Title: Arabidopsis thaliana NUDT26 – Nudix hydrolase 26, chloroplastic

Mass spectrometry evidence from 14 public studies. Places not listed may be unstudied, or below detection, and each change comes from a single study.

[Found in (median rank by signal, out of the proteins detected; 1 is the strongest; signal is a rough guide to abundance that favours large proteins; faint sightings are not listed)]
- leaf — rank 1400 of 3300 (4 studies, 910 to 2400)
- whole plant — rank 2300 of 7700 (2 studies, 2200 to 2400)
- seedling — rank 2100 of 5000 (6 studies, 1300 to 3400)
- cell suspension culture — rank 2900 of 4800 (1 study)
- seed — rank 4500 of 7800 (1 study)

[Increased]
- Arabidopsis thaliana plants | nitrogen starvation vs control with nitrogen, in atg5 knockout | 3.3-fold (n=4)
- Arabidopsis thaliana plants | nitrogen starvation vs control with nitrogen, in atg7 knockout | 1.5-fold (n=4)